PFA_0530c – Adenylate kinase isoenzyme 6 homolog, Plasmodium falciparum

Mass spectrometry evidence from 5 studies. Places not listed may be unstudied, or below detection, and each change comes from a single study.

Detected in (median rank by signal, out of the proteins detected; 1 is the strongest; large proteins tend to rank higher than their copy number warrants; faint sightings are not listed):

• cultured cells — rank 1300 of 3800 (2 studies, 1100 to 1600)
• asexual blood stage (Plasmodium falciparum with Homo sapiens) — rank 1700 of 5900 (1 study)
• stage V gametocytes — rank 1200 of 2300 (1 study)
• gametocytes — rank 2100 of 3300 (2 studies, 1400 to 2800)

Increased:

• asexual blood-stage Plasmodium falciparum 3D7 RBX1-HA DiCre parasites | rapamycin-induced RBX1 knockout vs DMSO, harvested at 44 h | 1.6-fold (n=5)